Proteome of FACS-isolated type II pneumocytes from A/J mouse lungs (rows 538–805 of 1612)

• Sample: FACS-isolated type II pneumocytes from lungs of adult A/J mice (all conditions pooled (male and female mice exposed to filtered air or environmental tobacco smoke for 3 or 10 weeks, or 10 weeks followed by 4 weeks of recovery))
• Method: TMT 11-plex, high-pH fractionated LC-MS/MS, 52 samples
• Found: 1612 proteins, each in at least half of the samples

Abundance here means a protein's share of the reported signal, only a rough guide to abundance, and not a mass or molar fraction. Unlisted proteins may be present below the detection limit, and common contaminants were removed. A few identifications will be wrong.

| rank | gene | protein name | abundance (%) |
| --- | --- | --- | --- |
| 538 | Erp29 | Endoplasmic reticulum resident protein 29 | 0.027 |
| 539 | Dbt | Lipoamide acyltransferase component of branched-chain alpha-keto acid dehydrogenase complex, mitochondrial | 0.027 |
| 540 | Tjp1 | Tight junction protein 1 | 0.027 |
| 541 | Apmap | Adipocyte plasma membrane-associated protein | 0.027 |
| 542 | Etf1 | Eukaryotic peptide chain release factor subunit 1 | 0.027 |
| 543 | Vps29 | Vacuolar protein sorting-associated protein 29 | 0.027 |
| 544 | Napsa | Napsin-A | 0.027 |
| 545 | Ndufa4 | Cytochrome c oxidase subunit NDUFA4 | 0.027 |
| 546 | Sftpb | Pulmonary surfactant-associated protein B | 0.027 |
| 547 | Aifm1 | Apoptosis-inducing factor 1, mitochondrial | 0.027 |
| 548 | Eif2s1 | Eukaryotic translation initiation factor 2 subunit 1 | 0.027 |
| 549 | Poldip2 | Polymerase delta-interacting protein 2 | 0.027 |
| 550 | Lmnb2 | Lamin-B2 | 0.027 |
| 551 | Vars1 | Valine--tRNA ligase | 0.027 |
| 552 | Ndufs5 | NADH dehydrogenase [ubiquinone] iron-sulfur protein 5 | 0.027 |
| 553 | Pura | Transcriptional activator protein Pur-alpha | 0.027 |
| 554 | Uqcc2 | Ubiquinol-cytochrome c reductase complex assembly factor 2 | 0.026 |
| 555 | Septin2 | Septin-2 | 0.026 |
| 556 | Myl6 | Myosin light polypeptide 6 | 0.026 |
| 557 | Ssb | Lupus La protein homolog | 0.026 |
| 558 | Dpp4 | Dipeptidyl peptidase 4 | 0.026 |
| 559 | Dctn2 | Dynactin subunit 2 | 0.026 |
| 560 | Hnrnph3 | Heterogeneous nuclear ribonucleoprotein H3 | 0.026 |
| 561 | Upf1 | Regulator of nonsense transcripts 1 | 0.026 |
| 562 | Cltb | Clathrin light chain B | 0.026 |
| 563 | Ube2n | Ubiquitin-conjugating enzyme E2 N | 0.026 |
| 564 | Dnajc3 | DnaJ homolog subfamily C member 3 | 0.026 |
| 565 | Rps28 | Small ribosomal subunit protein eS28 | 0.026 |
| 566 | Actr1b | Beta-centractin | 0.026 |
| 567 | Safb | Scaffold attachment factor B1 | 0.026 |
| 568 | Sarg | Specifically androgen-regulated gene protein | 0.026 |
| 569 | Ndufa12 | NADH dehydrogenase [ubiquinone] 1 alpha subcomplex subunit 12 | 0.026 |
| 570 | Vwa5a | von Willebrand factor A domain-containing protein 5A | 0.026 |
| 571 | Snrnp200 | U5 small nuclear ribonucleoprotein 200 kDa helicase | 0.025 |
| 572 | Tmem30a | Cell cycle control protein 50A | 0.025 |
| 573 | Tpr | Nuclear pore complex-associated intranuclear coiled-coil protein TPR | 0.025 |
| 574 | Vwa8 | von Willebrand factor A domain-containing protein 8 | 0.025 |
| 575 | Crat | Carnitine O-acetyltransferase | 0.025 |
| 576 | Gss | Glutathione synthetase | 0.025 |
| 577 | Rpl35a | Large ribosomal subunit protein eL33 | 0.025 |
| 578 | Impa1 | Inositol monophosphatase 1 | 0.025 |
| 579 | Dhrs1 | Dehydrogenase/reductase SDR family member 1 | 0.025 |
| 580 | Wdr1 | WD repeat-containing protein 1 | 0.025 |
| 581 | Psmc3 | 26S proteasome regulatory subunit 6A | 0.025 |
| 582 | Glrx | Glutaredoxin-1 | 0.025 |
| 583 | Atp5f1e | ATP synthase F(1) complex subunit epsilon, mitochondrial | 0.025 |
| 584 | Eif3c | Eukaryotic translation initiation factor 3 subunit C | 0.025 |
| 585 | Anxa7 | Annexin A7 | 0.025 |
| 586 | Akr7a2 | Aflatoxin B1 aldehyde reductase member 2 | 0.025 |
| 587 | Rps13 | Small ribosomal subunit protein uS15 | 0.025 |
| 588 | Mettl7a1 | MCG20149, isoform CRA_a | 0.025 |
| 589 | Capg | Macrophage-capping protein | 0.024 |
| 590 | Ppid | Peptidyl-prolyl cis-trans isomerase D | 0.024 |
| 591 | Sae1 | SUMO-activating enzyme subunit 1 | 0.024 |
| 592 | P4ha1 | Prolyl 4-hydroxylase subunit alpha-1 | 0.024 |
| 593 | Ccar2 | Cell cycle and apoptosis regulator protein 2 | 0.024 |
| 594 | Slc25a11 | Mitochondrial 2-oxoglutarate/malate carrier protein | 0.024 |
| 595 | Ist1 | IST1 homolog | 0.024 |
| 596 | Pcyt1a | Choline-phosphate cytidylyltransferase A | 0.024 |
| 597 | Lypla2 | Acyl-protein thioesterase 2 | 0.024 |
| 598 | Mid1ip1 | Mid1-interacting protein 1 | 0.024 |
| 599 | Ndufa10 | NADH dehydrogenase [ubiquinone] 1 alpha subcomplex subunit 10, mitochondrial | 0.024 |
| 600 | Mecr | Enoyl-[acyl-carrier-protein] reductase, mitochondrial | 0.024 |
| 601 | Myo18a | Unconventional myosin-XVIIIa | 0.024 |
| 602 | Coro1b | Coronin-1B | 0.024 |
| 603 | Ugt1a1/Ugt1a2/Ugt1a6/… | UDP-glucuronosyltransferase 1A1 | 0.024 |
| 604 | Ap2a1 | AP-2 complex subunit alpha-1 | 0.024 |
| 605 | Eif3i | Eukaryotic translation initiation factor 3 subunit I | 0.023 |
| 606 | Cnpy2 | Protein canopy homolog 2 | 0.023 |
| 607 | Kars1 | Lysine--tRNA ligase | 0.023 |
| 608 | Adh5 | Alcohol dehydrogenase class-3 | 0.023 |
| 609 | Npepps | Puromycin-sensitive aminopeptidase | 0.023 |
| 610 | Ndufb11 | NADH dehydrogenase [ubiquinone] 1 beta subcomplex subunit 11, mitochondrial | 0.023 |
| 611 | Sf3a2 | Splicing factor 3A subunit 2 | 0.023 |
| 612 | Spcs3 | Signal peptidase complex subunit 3 | 0.023 |
| 613 | Psmd13 | 26S proteasome non-ATPase regulatory subunit 13 | 0.023 |
| 614 | Rbmxl1 | RNA binding motif protein, X-linked-like-1 | 0.023 |
| 615 | Rpl11 | Large ribosomal subunit protein uL5 | 0.023 |
| 616 | Eif5 | Eukaryotic translation initiation factor 5 | 0.023 |
| 617 | Luc7l2 | Putative RNA-binding protein Luc7-like 2 | 0.023 |
| 618 | Dnaja1 | DnaJ homolog subfamily A member 1 | 0.023 |
| 619 | Ptms | Parathymosin | 0.023 |
| 620 | Fubp1 | Far upstream element-binding protein 1 | 0.023 |
| 621 | Myef2 | Myelin expression factor 2 | 0.023 |
| 622 | Rdh13 | Retinol dehydrogenase 13 | 0.023 |
| 623 | Rpl27a | Large ribosomal subunit protein uL15 | 0.023 |
| 624 | Psmd14 | 26S proteasome non-ATPase regulatory subunit 14 | 0.023 |
| 625 | Psmd6 | 26S proteasome non-ATPase regulatory subunit 6 | 0.023 |
| 626 | Rpl15 | Large ribosomal subunit protein eL15 | 0.023 |
| 627 | Sod1 | Superoxide dismutase [Cu-Zn] | 0.023 |
| 628 | Nub1 | NEDD8 ultimate buster 1 | 0.022 |
| 629 | Efhd2 | EF-hand domain-containing protein D2 | 0.022 |
| 630 | Baiap2 | BAR/IMD domain-containing adapter protein 2 | 0.022 |
| 631 | Cacybp | Calcyclin-binding protein | 0.022 |
| 632 | Sntb2 | Beta-2-syntrophin | 0.022 |
| 633 | Mmab | Corrinoid adenosyltransferase MMAB | 0.022 |
| 634 | Rpl10a | Large ribosomal subunit protein uL1 | 0.022 |
| 635 | Rplp0 | Large ribosomal subunit protein uL10 | 0.022 |
| 636 | Rpl14 | Large ribosomal subunit protein eL14 | 0.022 |
| 637 | Timm44 | Mitochondrial import inner membrane translocase subunit TIM44 | 0.022 |
| 638 | Cnn2 | Calponin-2 | 0.022 |
| 639 | Rab18 | Ras-related protein Rab-18 | 0.022 |
| 640 | Psma6 | Proteasome subunit alpha type-6 | 0.022 |
| 641 | Hnrnpa0 | Heterogeneous nuclear ribonucleoprotein A0 | 0.022 |
| 642 | Cnpy3 | Protein canopy homolog 3 | 0.021 |
| 643 | Acta1 | Actin, alpha skeletal muscle | 0.021 |
| 644 | Lrpprc | Leucine-rich PPR motif-containing protein, mitochondrial | 0.021 |
| 645 | Atp5po | ATP synthase peripheral stalk subunit OSCP, mitochondrial | 0.021 |
| 646 | Dnaja2 | DnaJ homolog subfamily A member 2 | 0.021 |
| 647 | Capn2 | Calpain-2 catalytic subunit | 0.021 |
| 648 | Pgrmc1 | Membrane-associated progesterone receptor component 1 | 0.021 |
| 649 | B2m | Beta-2-microglobulin | 0.021 |
| 650 | Shmt2 | Serine hydroxymethyltransferase, mitochondrial | 0.021 |
| 651 | Septin11 | Septin-11 | 0.021 |
| 652 | Tln2 | Talin-2 | 0.021 |
| 653 | Atp6v1h | V-type proton ATPase subunit H | 0.021 |
| 654 | Sf3b2 | Splicing factor 3B subunit 2 | 0.021 |
| 655 | Dbnl | Drebrin-like protein | 0.021 |
| 656 | Pafah1b3 | Platelet-activating factor acetylhydrolase IB subunit alpha1 | 0.021 |
| 657 | Rbm10 | RNA-binding protein 10 | 0.021 |
| 658 | Ces1 | Liver carboxylesterase 1 | 0.021 |
| 659 | Rnps1 | RNA-binding protein with serine-rich domain 1 | 0.02 |
| 660 | Rps5 | Small ribosomal subunit protein uS7 | 0.02 |
| 661 | Cand1 | Cullin-associated NEDD8-dissociated protein 1 | 0.02 |
| 662 | Ppp1r7 | Protein phosphatase 1 regulatory subunit 7 | 0.02 |
| 663 | Vim | Vimentin | 0.02 |
| 664 | Vps35 | Vacuolar protein sorting-associated protein 35 | 0.02 |
| 665 | Pdk3 | [Pyruvate dehydrogenase (acetyl-transferring)] kinase isozyme 3, mitochondrial | 0.02 |
| 666 | Mycbp | c-Myc-binding protein | 0.02 |
| 667 | Sfn | 14-3-3 protein sigma | 0.02 |
| 668 | Echdc2 | Enoyl-CoA hydratase domain-containing protein 2, mitochondrial | 0.02 |
| 669 | Bckdha | 2-oxoisovalerate dehydrogenase subunit alpha, mitochondrial | 0.02 |
| 670 | Ddx42 | ATP-dependent RNA helicase DDX42 | 0.02 |
| 671 | Ostf1 | Osteoclast-stimulating factor 1 | 0.02 |
| 672 | Prpf19 | Pre-mRNA-processing factor 19 | 0.02 |
| 673 | Nampt | Nicotinamide phosphoribosyltransferase | 0.02 |
| 674 | Cmpk1 | UMP-CMP kinase | 0.02 |
| 675 | Aldh1a7 | Aldehyde dehydrogenase, cytosolic 1 | 0.02 |
| 676 | Rnpep | Aminopeptidase B | 0.02 |
| 677 | Acadsb | Short/branched chain specific acyl-CoA dehydrogenase, mitochondrial | 0.02 |
| 678 | Txnl1 | Thioredoxin-like protein 1 | 0.02 |
| 679 | Acaa1a/Acaa1b | 3-ketoacyl-CoA thiolase A, peroxisomal | 0.02 |
| 680 | Rpl7 | Large ribosomal subunit protein uL30 | 0.019 |
| 681 | Hsd17b8 | (3R)-3-hydroxyacyl-CoA dehydrogenase | 0.019 |
| 682 | Amacr | Alpha-methylacyl-CoA racemase | 0.019 |
| 683 | Vta1 | Vacuolar protein sorting-associated protein VTA1 homolog | 0.019 |
| 684 | Rdx | Radixin | 0.019 |
| 685 | Agps | Alkyldihydroxyacetonephosphate synthase, peroxisomal | 0.019 |
| 686 | Ilk | Scaffold protein ILK | 0.019 |
| 687 | Ufc1 | Ubiquitin-fold modifier-conjugating enzyme 1 | 0.019 |
| 688 | Hba | Hemoglobin subunit alpha | 0.019 |
| 689 | Ndufb4 | NADH dehydrogenase [ubiquinone] 1 beta subcomplex subunit 4 | 0.019 |
| 690 | Srsf5 | Serine/arginine-rich splicing factor 5 | 0.019 |
| 691 | Ttc38 | Tetratricopeptide repeat protein 38 | 0.019 |
| 692 | Gdi2 | Rab GDP dissociation inhibitor beta | 0.019 |
| 693 | Mars1 | Methionine--tRNA ligase, cytoplasmic | 0.019 |
| 694 | Prkar1a | cAMP-dependent protein kinase type I-alpha regulatory subunit | 0.019 |
| 695 | Pdk2 | [Pyruvate dehydrogenase (acetyl-transferring)] kinase isozyme 2, mitochondrial | 0.019 |
| 696 | Cggbp1 | CGG triplet repeat-binding protein 1 | 0.019 |
| 697 | Dnaja3 | DnaJ homolog subfamily A member 3, mitochondrial | 0.019 |
| 698 | Elob | Elongin-B | 0.019 |
| 699 | Ap3b1 | AP-3 complex subunit beta-1 | 0.019 |
| 700 | Fth1 | Ferritin heavy chain | 0.019 |
| 701 | Sart3 | Spliceosome associated factor 3, U4/U6 recycling protein | 0.019 |
| 702 | Cgnl1 | Cingulin-like protein 1 | 0.019 |
| 703 | Snx1 | Sorting nexin-1 | 0.018 |
| 704 | Pir | Pirin | 0.018 |
| 705 | Sec14l4 | SEC14-like protein 4 | 0.018 |
| 706 | Calu | Calumenin | 0.018 |
| 707 | Eef1b | Elongation factor 1-beta | 0.018 |
| 708 | Slc25a4 | ADP/ATP translocase 1 | 0.018 |
| 709 | Anpep | Aminopeptidase N | 0.018 |
| 710 | Erlin2 | Erlin-2 | 0.018 |
| 711 | Ywhab | 14-3-3 protein beta/alpha | 0.018 |
| 712 | Xpnpep3 | Xaa-Pro aminopeptidase 3 | 0.018 |
| 713 | Pcbd1 | Pterin-4-alpha-carbinolamine dehydratase | 0.018 |
| 714 | As3mt | Arsenite methyltransferase | 0.018 |
| 715 | Pcna | Proliferating cell nuclear antigen | 0.018 |
| 716 | Ndufs2 | NADH dehydrogenase [ubiquinone] iron-sulfur protein 2, mitochondrial | 0.018 |
| 717 | Hoga1 | 4-hydroxy-2-oxoglutarate aldolase, mitochondrial | 0.018 |
| 718 | Galk1 | Galactokinase | 0.018 |
| 719 | Psma3 | Proteasome subunit alpha type-3 | 0.018 |
| 720 | Ndufa5 | NADH dehydrogenase [ubiquinone] 1 alpha subcomplex subunit 5 | 0.018 |
| 721 | Sub1 | Activated RNA polymerase II transcriptional coactivator p15 | 0.018 |
| 722 | Psmb6 | Proteasome subunit beta type-6 | 0.018 |
| 723 | Crip2 | Cysteine-rich protein 2 | 0.018 |
| 724 | Mtatp8 | ATP synthase F(0) complex subunit 8 | 0.018 |
| 725 | Mocs3 | Adenylyltransferase and sulfurtransferase MOCS3 | 0.018 |
| 726 | Renbp | N-acylglucosamine 2-epimerase | 0.018 |
| 727 | Ilf3 | Interleukin enhancer-binding factor 3 | 0.018 |
| 728 | Hspb1 | Heat shock protein beta-1 | 0.018 |
| 729 | Pxn | Paxillin | 0.018 |
| 730 | Tpi1 | Triosephosphate isomerase | 0.018 |
| 731 | Atic | Bifunctional purine biosynthesis protein ATIC | 0.018 |
| 732 | Snrpd2 | Small nuclear ribonucleoprotein Sm D2 | 0.017 |
| 733 | Prep | Prolyl endopeptidase | 0.017 |
| 734 | Cdk5rap3 | CDK5 regulatory subunit-associated protein 3 | 0.017 |
| 735 | Acin1 | Apoptotic chromatin condensation inducer in the nucleus | 0.017 |
| 736 | Cox7a2l | Cytochrome c oxidase subunit 7A2-like, mitochondrial | 0.017 |
| 737 | Ftl1 | Ferritin light chain 1 | 0.017 |
| 738 | Aqp5 | Aquaporin-5 | 0.017 |
| 739 | Vps36 | Vacuolar protein-sorting-associated protein 36 | 0.017 |
| 740 | Txndc5 | Thioredoxin domain-containing protein 5 | 0.017 |
| 741 | Cbx5 | Chromobox protein homolog 5 | 0.017 |
| 742 | Kif5b | Kinesin-1 heavy chain | 0.017 |
| 743 | Pdia6 | Protein disulfide-isomerase A6 | 0.017 |
| 744 | Cfl1 | Cofilin-1 | 0.017 |
| 745 | Apool | MICOS complex subunit Mic27 | 0.017 |
| 746 | Myo1d | Unconventional myosin-Id | 0.017 |
| 747 | Btf3l4 | Transcription factor BTF3 homolog 4 | 0.017 |
| 748 | Ctsd | Cathepsin D | 0.017 |
| 749 | Psma4 | Proteasome subunit alpha type-4 | 0.017 |
| 750 | Gstm2 | Glutathione S-transferase Mu 2 | 0.017 |
| 751 | Hip1r | Huntingtin-interacting protein 1-related protein | 0.017 |
| 752 | Msrb2 | Methionine-R-sulfoxide reductase B2, mitochondrial | 0.016 |
| 753 | Dkc1 | H/ACA ribonucleoprotein complex subunit DKC1 | 0.016 |
| 754 | Flii | Protein flightless-1 homolog | 0.016 |
| 755 | Cryl1 | Lambda-crystallin homolog | 0.016 |
| 756 | Hspa2 | Heat shock-related 70 kDa protein 2 | 0.016 |
| 757 | Aldh5a1 | Succinate-semialdehyde dehydrogenase, mitochondrial | 0.016 |
| 758 | Xrn2 | 5'-3' exoribonuclease 2 | 0.016 |
| 759 | Gmps | GMP synthase [glutamine-hydrolyzing] | 0.016 |
| 760 | Arcn1 | Coatomer subunit delta | 0.016 |
| 761 | Prpf8 | Pre-mRNA-processing-splicing factor 8 | 0.016 |
| 762 | Gaa | Lysosomal alpha-glucosidase | 0.016 |
| 763 | Ehd2 | EH domain-containing protein 2 | 0.016 |
| 764 | Fahd2a | Oxaloacetate tautomerase Fahd2a, mitochondrial | 0.016 |
| 765 | Txnrd2 | Thioredoxin reductase 2, mitochondrial | 0.016 |
| 766 | Mmut | Methylmalonyl-CoA mutase, mitochondrial | 0.016 |
| 767 | Tpd52l2 | Tumor protein D54 | 0.016 |
| 768 | Rprd1b | Regulation of nuclear pre-mRNA domain-containing protein 1B | 0.016 |
| 769 | Snrpa1 | U2 small nuclear ribonucleoprotein A' | 0.016 |
| 770 | Rcc2 | Protein RCC2 | 0.016 |
| 771 | Rpl36 | Large ribosomal subunit protein eL36 | 0.016 |
| 772 | Dnm1l | Dynamin-1-like protein | 0.016 |
| 773 | Cd36 | Platelet glycoprotein 4 | 0.016 |
| 774 | Add3 | Gamma-adducin | 0.016 |
| 775 | Lrba | Lipopolysaccharide-responsive and beige-like anchor protein | 0.016 |
| 776 | Alb | Albumin | 0.016 |
| 777 | Arpc3 | Actin-related protein 2/3 complex subunit 3 | 0.016 |
| 778 | Ehd4 | EH domain-containing protein 4 | 0.016 |
| 779 | Snrpn/Snrpb | Small nuclear ribonucleoprotein-associated protein N | 0.016 |
| 780 | G3bp1 | Ras GTPase-activating protein-binding protein 1 | 0.016 |
| 781 | Rpl21 | Large ribosomal subunit protein eL21 | 0.015 |
| 782 | Ccdc47 | PAT complex subunit CCDC47 | 0.015 |
| 783 | Ap2s1 | AP-2 complex subunit sigma | 0.015 |
| 784 | Rab1b | Ras-related protein Rab-1B | 0.015 |
| 785 | Acsf2 | Medium-chain acyl-CoA ligase ACSF2, mitochondrial | 0.015 |
| 786 | Capn1 | Calpain-1 catalytic subunit | 0.015 |
| 787 | Hnrnph1 | Heterogeneous nuclear ribonucleoprotein H | 0.015 |
| 788 | Lpp | Lipoma-preferred partner homolog | 0.015 |
| 789 | Ptges3 | Prostaglandin E synthase 3 | 0.015 |
| 790 | Ahsa1 | Activator of 90 kDa heat shock protein ATPase homolog 1 | 0.015 |
| 791 | Acat2 | Acetyl-CoA acetyltransferase, cytosolic | 0.015 |
| 792 | Esyt1 | Extended synaptotagmin-1 | 0.015 |
| 793 | Alyref/Alyref2 | THO complex subunit 4 | 0.015 |
| 794 | Atp5pb | ATP synthase peripheral stalk subunit b, mitochondrial | 0.015 |
| 795 | Acp6 | Lysophosphatidic acid phosphatase type 6 | 0.015 |
| 796 | Aimp1 | Aminoacyl tRNA synthase complex-interacting multifunctional protein 1 | 0.015 |
| 797 | Tmed7 | Transmembrane p24-trafficking protein 7 | 0.015 |
| 798 | Arfgap2 | ADP-ribosylation factor GTPase-activating protein 2 | 0.015 |
| 799 | Micu1 | Calcium uptake protein 1, mitochondrial | 0.015 |
| 800 | Ero1a | ERO1-like protein alpha | 0.015 |
| 801 | Pak2 | Serine/threonine-protein kinase PAK 2 | 0.015 |
| 802 | Acot9/Acot10 | Acyl-coenzyme A thioesterase 9, mitochondrial | 0.015 |
| 803 | Nherf1 | Na(+)/H(+) exchange regulatory cofactor NHE-RF1 | 0.015 |
| 804 | Sfxn1 | Sideroflexin-1 | 0.015 |
| 805 | Kank2 | KN motif and ankyrin repeat domain-containing protein 2 | 0.015 |